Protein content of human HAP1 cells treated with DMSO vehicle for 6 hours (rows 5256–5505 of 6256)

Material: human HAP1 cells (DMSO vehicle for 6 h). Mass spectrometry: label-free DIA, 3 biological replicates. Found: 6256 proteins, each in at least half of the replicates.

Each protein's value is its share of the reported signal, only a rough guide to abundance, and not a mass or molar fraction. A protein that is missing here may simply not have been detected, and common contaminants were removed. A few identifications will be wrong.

rank,gene,protein_name,abundance (ppm),detected_in
5256,ENDOD1,Endonuclease domain-containing 1 protein,11,3/3
5257,CPNE2,Copine-2,11,3/3
5258,SCAF1,"Splicing factor, arginine/serine-rich 19",11,3/3
5259,PLEKHA2,Pleckstrin homology domain-containing family A member 2,11,3/3
5260,MIS12,Protein MIS12 homolog,11,3/3
5261,CHCHD6,MICOS complex subunit MIC25,11,3/3
5262,GUSB,Beta-glucuronidase,11,3/3
5263,USF1,Upstream stimulatory factor 1,11,3/3
5264,TAOK3,Serine/threonine-protein kinase TAO3,11,3/3
5265,SPTBN4,"Spectrin beta chain, non-erythrocytic 4",11,3/3
5266,BEND3,BEN domain-containing protein 3,11,3/3
5267,FBXL20,F-box/LRR-repeat protein 20,11,3/3
5268,SLC39A7,Zinc transporter SLC39A7,11,3/3
5269,CPLX1,Complexin-1,11,3/3
5270,INTS6L,Integrator complex subunit 6-like,11,3/3
5271,TLCD4,TLC domain-containing protein 4,11,3/3
5272,FKBP1B,Peptidyl-prolyl cis-trans isomerase FKBP1B,11,3/3
5273,HABP4,Intracellular hyaluronan-binding protein 4,11,3/3
5274,PRKCZ,Protein kinase C zeta type,11,3/3
5275,TAF12,Transcription initiation factor TFIID subunit 12,11,3/3
5276,PKN3,Serine/threonine-protein kinase N3,11,3/3
5277,OSBPL2,Oxysterol-binding protein-related protein 2,11,3/3
5278,CWF19L2,CWF19-like protein 2,11,3/3
5279,TAF3,Transcription initiation factor TFIID subunit 3,11,3/3
5280,UBTD1/UBTD2,Ubiquitin domain-containing protein 1,11,3/3
5281,NUDT15,Nucleotide triphosphate diphosphatase NUDT15,11,3/3
5282,F8A1,40-kDa huntingtin-associated protein,11,3/3
5283,PTCD1,"Pentatricopeptide repeat-containing protein 1, mitochondrial",11,3/3
5284,PKNOX1,Homeobox protein PKNOX1,11,3/3
5285,TAPBP,Tapasin,11,3/3
5286,PRPF18,Pre-mRNA-splicing factor 18,11,3/3
5287,PEX1,Peroxisomal ATPase PEX1,11,3/3
5288,ZCCHC4,rRNA N(6)-adenosine-methyltransferase ZCCHC4,11,3/3
5289,CHTF18,Chromosome transmission fidelity protein 18 homolog,11,3/3
5290,MLYCD,"Malonyl-CoA decarboxylase, mitochondrial",11,3/3
5291,TENT4B,Terminal nucleotidyltransferase 4B,11,3/3
5292,CLCN7,H(+)/Cl(-) exchange transporter 7,11,3/3
5293,RPF1,Ribosome production factor 1,11,3/3
5294,GABARAP,Gamma-aminobutyric acid receptor-associated protein,11,3/3
5295,BTBD1,BTB/POZ domain-containing protein 1,11,3/3
5296,PCCB,"Propionyl-CoA carboxylase beta chain, mitochondrial",10,3/3
5297,MADD,MAP kinase-activating death domain protein,10,3/3
5298,RNF7,RING-box protein 2,10,3/3
5299,PIMREG,Protein PIMREG,10,3/3
5300,SF3B5,Splicing factor 3B subunit 5,10,3/3
5301,CXXC1,CXXC-type zinc finger protein 1,10,3/3
5302,PPP1R13L,RelA-associated inhibitor,10,3/3
5303,VMA12,Vacuolar ATPase assembly protein VMA12,10,3/3
5304,TGIF2/TGIF1,Homeobox protein TGIF2,10,3/3
5305,LETMD1,LETM1 domain-containing protein 1,10,3/3
5306,NFRKB,Nuclear factor related to kappa-B-binding protein,10,3/3
5307,CASC3,Protein CASC3,10,3/3
5308,EOGT,EGF domain-specific O-linked N-acetylglucosamine transferase,10,3/3
5309,NDOR1,NADPH-dependent diflavin oxidoreductase 1,10,3/3
5310,CAMK1/CAMK1D,Calcium/calmodulin-dependent protein kinase type 1,10,3/3
5311,ZNF106,Zinc finger protein 106,10,3/3
5312,RANBP10,Ran-binding protein 10,10,3/3
5313,SLC7A11,Cystine/glutamate transporter,10,3/3
5314,ATN1,Atrophin-1,10,2/3
5315,NUBPL,Iron-sulfur cluster transfer protein NUBPL,10,3/3
5316,UGGT2,UDP-glucose:glycoprotein glucosyltransferase 2,10,3/3
5317,AP3M2,AP-3 complex subunit mu-2,10,3/3
5318,RNF121,E3 ubiquitin ligase RNF121,10,3/3
5319,CRELD2,Protein disulfide isomerase CRELD2,10,3/3
5320,CHPF,Chondroitin sulfate synthase 2,10,3/3
5321,ELL,RNA polymerase II elongation factor ELL,10,3/3
5322,GLCE,D-glucuronyl C5-epimerase,10,3/3
5323,TUT7,Terminal uridylyltransferase 7,10,3/3
5324,SPIN4,Spindlin-4,10,3/3
5325,CEP131,Centrosomal protein of 131 kDa,10,3/3
5326,COMMD7,COMM domain-containing protein 7,10,3/3
5327,RNF169,E3 ubiquitin-protein ligase RNF169,10,3/3
5328,DPY19L3,Protein C-mannosyl-transferase DPY19L3,10,3/3
5329,TSC2,Tuberin,10,3/3
5330,RWDD2B,RWD domain-containing protein 2B,10,3/3
5331,MAF1,Repressor of RNA polymerase III transcription MAF1 homolog,10,3/3
5332,CD99L2,CD99 antigen-like protein 2,10,3/3
5333,LARP6,La-related protein 6,10,3/3
5334,FASTKD1,"FAST kinase domain-containing protein 1, mitochondrial",10,3/3
5335,NFKBIB,NF-kappa-B inhibitor beta,10,3/3
5336,NDUFAF5,"Arginine-hydroxylase NDUFAF5, mitochondrial",10,3/3
5337,SQOR,"Sulfide:quinone oxidoreductase, mitochondrial",10,3/3
5338,PODXL2,Podocalyxin-like protein 2,10,3/3
5339,PPP2R3A/PPP2R3B,Serine/threonine-protein phosphatase 2A regulatory subunit B'' subunit alpha,10,3/3
5340,CTSL,Procathepsin L,10,3/3
5341,FBXO9,F-box only protein 9,10,3/3
5342,STX6,Syntaxin-6,10,3/3
5343,SPINT1,Kunitz-type protease inhibitor 1,10,3/3
5344,CAMKV,CaM kinase-like vesicle-associated protein,10,3/3
5345,ATAT1,Alpha-tubulin N-acetyltransferase 1,10,3/3
5346,UNC13B/UNC13A/UNC13C,Protein unc-13 homolog B,10,3/3
5347,ROBO1,Roundabout homolog 1,10,3/3
5348,C1orf174,UPF0688 protein C1orf174,10,3/3
5349,CCDC85C,Coiled-coil domain-containing protein 85C,10,3/3
5350,PCGF6,Polycomb group RING finger protein 6,10,3/3
5351,PTPRK,Receptor-type tyrosine-protein phosphatase kappa,10,3/3
5352,TOR1A,Torsin-1A,10,3/3
5353,MTCL2,Microtubule cross-linking factor 2,10,3/3
5354,FRA10AC1,Protein FRA10AC1,10,3/3
5355,ZNF592,Zinc finger protein 592,10,3/3
5356,DHRS3,Short-chain dehydrogenase/reductase 3,10,3/3
5357,OSTM1,Osteopetrosis-associated transmembrane protein 1,10,3/3
5358,PRKAA2,5'-AMP-activated protein kinase catalytic subunit alpha-2,10,3/3
5359,H6PD,GDH/6PGL endoplasmic bifunctional protein,10,3/3
5360,DNAJC5,DnaJ homolog subfamily C member 5,10,3/3
5361,KHK,Ketohexokinase,10,3/3
5362,PARS2,"Probable proline--tRNA ligase, mitochondrial",10,3/3
5363,AP4M1,AP-4 complex subunit mu-1,10,3/3
5364,TACC2,Transforming acidic coiled-coil-containing protein 2,10,3/3
5365,LYSMD3,LysM and putative peptidoglycan-binding domain-containing protein 3,9.9,3/3
5366,AGTPBP1,Cytosolic carboxypeptidase 1,9.9,3/3
5367,PRKCA,Protein kinase C alpha type,9.9,3/3
5368,FEZ2,Fasciculation and elongation protein zeta-2,9.9,3/3
5369,KIDINS220,Kinase D-interacting substrate of 220 kDa,9.9,3/3
5370,RAD54B,DNA repair and recombination protein RAD54B,9.9,3/3
5371,FZD2/FZD7,Frizzled-2,9.9,3/3
5372,SUV39H1,Histone-lysine N-methyltransferase SUV39H1,9.9,3/3
5373,KHDC4,KH homology domain-containing protein 4,9.8,3/3
5374,ZNG1B/ZNG1F/ZNG1A/…,Zinc-regulated GTPase metalloprotein activator 1B,9.8,3/3
5375,ZDHHC3,Palmitoyltransferase ZDHHC3,9.8,3/3
5376,GPR107,Protein GPR107,9.8,3/3
5377,TAF4,Transcription initiation factor TFIID subunit 4,9.8,3/3
5378,TRIM71,E3 ubiquitin-protein ligase TRIM71,9.7,3/3
5379,TRIM5,Tripartite motif-containing protein 5,9.7,3/3
5380,ARID4B,AT-rich interactive domain-containing protein 4B,9.7,3/3
5381,CYP2S1,Cytochrome P450 2S1,9.7,3/3
5382,DDX28,Probable ATP-dependent RNA helicase DDX28,9.7,3/3
5383,TMEM63B,Mechanosensitive cation channel TMEM63B,9.7,3/3
5384,YBEY,Endoribonuclease YbeY,9.7,3/3
5385,FBXO38,F-box only protein 38,9.7,3/3
5386,PRNP,Major prion protein,9.7,3/3
5387,CENPQ,Centromere protein Q,9.7,3/3
5388,ACAD10,Acyl-CoA dehydrogenase family member 10,9.7,3/3
5389,GTF3C6,General transcription factor 3C polypeptide 6,9.6,2/3
5390,ZFYVE16,Zinc finger FYVE domain-containing protein 16,9.6,3/3
5391,C15orf39,Uncharacterized protein C15orf39,9.6,3/3
5392,ZC3H4,Zinc finger CCCH domain-containing protein 4,9.6,3/3
5393,BRSK2,Serine/threonine-protein kinase BRSK2,9.6,3/3
5394,DIS3L,DIS3-like exonuclease 1,9.6,3/3
5395,KIAA0319L,Dyslexia-associated protein KIAA0319-like protein,9.6,3/3
5396,ZNF22,Zinc finger protein 22,9.6,3/3
5397,SEC11C,Signal peptidase complex catalytic subunit SEC11C,9.6,3/3
5398,GDE1,Glycerophosphodiester phosphodiesterase 1,9.6,3/3
5399,DIP2A,Disco-interacting protein 2 homolog A,9.6,3/3
5400,TBC1D25,TBC1 domain family member 25,9.5,3/3
5401,HUS1,Checkpoint protein HUS1,9.5,3/3
5402,SYNRG,Synergin gamma,9.5,3/3
5403,UEVLD,Ubiquitin-conjugating enzyme E2 variant 3,9.5,3/3
5404,SETD2,Histone-lysine N-methyltransferase SETD2,9.5,3/3
5405,TNRC6B,Trinucleotide repeat-containing gene 6B protein,9.5,3/3
5406,INPP5A,Inositol polyphosphate-5-phosphatase A,9.5,3/3
5407,PPM1L,Protein phosphatase 1L,9.5,3/3
5408,RBIS,Ribosomal biogenesis factor,9.5,3/3
5409,UBE2E2,Ubiquitin-conjugating enzyme E2 E2,9.5,3/3
5410,DYNC2I2,Cytoplasmic dynein 2 intermediate chain 2,9.5,3/3
5411,BRCA1,Breast cancer type 1 susceptibility protein,9.5,3/3
5412,MFSD5,Molybdate-anion transporter,9.4,3/3
5413,TUT1,Speckle targeted PIP5K1A-regulated poly(A) polymerase,9.4,2/3
5414,ELF2,ETS-related transcription factor Elf-2,9.4,3/3
5415,NLRX1,NLR family member X1,9.4,3/3
5416,PLA2G15,Lysosomal phospholipase A and acyltransferase,9.3,3/3
5417,TYSND1,Peroxisomal leader peptide-processing protease,9.3,3/3
5418,SLMAP,Sarcolemmal membrane-associated protein,9.3,3/3
5419,UPRT,Uracil phosphoribosyltransferase homolog,9.3,3/3
5420,DCAF4,DDB1- and CUL4-associated factor 4,9.3,3/3
5421,MOCS3,Adenylyltransferase and sulfurtransferase MOCS3,9.3,3/3
5422,TMEM177,Transmembrane protein 177,9.3,3/3
5423,SIRT3,"NAD-dependent protein deacetylase sirtuin-3, mitochondrial",9.3,3/3
5424,TSEN2,tRNA-splicing endonuclease subunit Sen2,9.3,3/3
5425,LRP1,Prolow-density lipoprotein receptor-related protein 1,9.3,3/3
5426,ATG16L1,Autophagy-related protein 16-1,9.3,3/3
5427,NUDT10,Diphosphoinositol polyphosphate phosphohydrolase 3-alpha,9.2,3/3
5428,SMG1,Serine/threonine-protein kinase SMG1,9.2,3/3
5429,MLLT11,Protein AF1q,9.2,3/3
5430,METTL21A,Protein N-lysine methyltransferase METTL21A,9.2,3/3
5431,STX16,Syntaxin-16,9.2,3/3
5432,RP9,Retinitis pigmentosa 9 protein,9.2,3/3
5433,ACAD8,"Isobutyryl-CoA dehydrogenase, mitochondrial",9.2,3/3
5434,ATRIP,ATR-interacting protein,9.2,3/3
5435,PRR36,Proline-rich protein 36,9.1,3/3
5436,CIAO3,Cytosolic iron-sulfur assembly component 3,9.1,3/3
5437,UBA52,Ubiquitin-ribosomal protein eL40 fusion protein,9.1,3/3
5438,RAB43,Ras-related protein Rab-43,9.1,3/3
5439,DONSON,Protein downstream neighbor of Son,9.1,3/3
5440,FAM169A,Soluble lamin-associated protein of 75 kDa,9.1,3/3
5441,CIZ1,Cip1-interacting zinc finger protein,9.1,3/3
5442,ZFAND2B,AN1-type zinc finger protein 2B,9.1,3/3
5443,ASAP1,"Arf-GAP with SH3 domain, ANK repeat and PH domain-containing protein 1",9.1,3/3
5444,KLF6/ZNF572/ZNF160/…,Krueppel-like factor 6,9.1,3/3
5445,NPTX1,Neuronal pentraxin-1,9.1,3/3
5446,PDE4DIP,Myomegalin,9.1,3/3
5447,POFUT2,GDP-fucose protein O-fucosyltransferase 2,9,3/3
5448,AGO1,Protein argonaute-1,9,3/3
5449,OTUD7B/OTUD7A,OTU domain-containing protein 7B,9,3/3
5450,SCAP,Sterol regulatory element-binding protein cleavage-activating protein,9,3/3
5451,POT1,Protection of telomeres protein 1,9,3/3
5452,E2F3/E2F2,Transcription factor E2F3,9,3/3
5453,SLC25A51/SLC25A52,Mitochondrial nicotinamide adenine dinucleotide transporter SLC25A51,9,3/3
5454,GFER,FAD-linked sulfhydryl oxidase ALR,9,3/3
5455,ZGPAT,Zinc finger CCCH-type with G patch domain-containing protein,9,3/3
5456,PRXL2B,Prostamide/prostaglandin F synthase,9,3/3
5457,SP1,Transcription factor Sp1,9,3/3
5458,RMI2,RecQ-mediated genome instability protein 2,9,3/3
5459,RENBP,N-acylglucosamine 2-epimerase,8.9,3/3
5460,TMEM135,Transmembrane protein 135,8.9,3/3
5461,EPM2AIP1,EPM2A-interacting protein 1,8.9,3/3
5462,ZNF516,Zinc finger protein 516,8.9,3/3
5463,CENPK,Centromere protein K,8.9,3/3
5464,MANBA,Beta-mannosidase,8.9,3/3
5465,CLASRP,CLK4-associating serine/arginine rich protein,8.9,3/3
5466,IFT74,Intraflagellar transport protein 74 homolog,8.9,3/3
5467,CUL7,Cullin-7,8.8,3/3
5468,BCKDHB,"2-oxoisovalerate dehydrogenase subunit beta, mitochondrial",8.8,3/3
5469,DPH7,Diphthine methyltransferase,8.8,3/3
5470,DHDDS,Dehydrodolichyl diphosphate synthase complex subunit DHDDS,8.8,3/3
5471,MTM1,Myotubularin,8.8,3/3
5472,RAB40C,Ras-related protein Rab-40C,8.8,3/3
5473,LPCAT4,Lysophospholipid acyltransferase LPCAT4,8.8,3/3
5474,ATXN7L3B,Ataxin-7-like protein 3B,8.8,3/3
5475,CFAP97,Cilia- and flagella-associated protein 97,8.8,3/3
5476,ZNF836/ZNF841,Zinc finger protein 836,8.8,3/3
5477,RNF123,E3 ubiquitin-protein ligase RNF123,8.8,3/3
5478,WDR47,WD repeat-containing protein 47,8.8,3/3
5479,HIGD2A,"HIG1 domain family member 2A, mitochondrial",8.8,3/3
5480,PRKD1,Serine/threonine-protein kinase D1,8.8,3/3
5481,RBSN,Rabenosyn-5,8.7,3/3
5482,C3orf38,Uncharacterized protein C3orf38,8.7,3/3
5483,TANGO6,Transport and Golgi organization protein 6 homolog,8.7,3/3
5484,GFPT2,Glutamine--fructose-6-phosphate aminotransferase [isomerizing] 2,8.7,3/3
5485,HPS5,BLOC-2 complex member HPS5,8.7,3/3
5486,TENT2,Poly(A) RNA polymerase GLD2,8.7,3/3
5487,HEATR5B,HEAT repeat-containing protein 5B,8.7,3/3
5488,PTCD2,"Pentatricopeptide repeat-containing protein 2, mitochondrial",8.7,3/3
5489,RLF,Zinc finger protein Rlf,8.6,3/3
5490,STK35,Serine/threonine-protein kinase 35,8.6,3/3
5491,C5orf24,UPF0461 protein C5orf24,8.6,3/3
5492,KIAA1217,Sickle tail protein homolog,8.6,3/3
5493,NTAQ1,Protein N-terminal glutamine amidohydrolase,8.6,3/3
5494,IL1RAP,Interleukin-1 receptor accessory protein,8.6,3/3
5495,KIAA0930,Uncharacterized protein KIAA0930,8.6,3/3
5496,DGKE,Diacylglycerol kinase epsilon,8.6,2/3
5497,RNF130,E3 ubiquitin-protein ligase RNF130,8.6,3/3
5498,MYL6B,Myosin light chain 6B,8.6,3/3
5499,CENPC,Centromere protein C,8.6,3/3
5500,MAN1A2,"Mannosyl-oligosaccharide 1,2-alpha-mannosidase IB",8.6,3/3
5501,CNNM4,Metal transporter CNNM4,8.6,3/3
5502,WDR20,WD repeat-containing protein 20,8.6,3/3
5503,INPP5K,Inositol polyphosphate 5-phosphatase K,8.6,3/3
5504,KIFAP3,Kinesin-associated protein 3,8.6,3/3
5505,MAP4K3,Mitogen-activated protein kinase kinase kinase kinase 3,8.6,3/3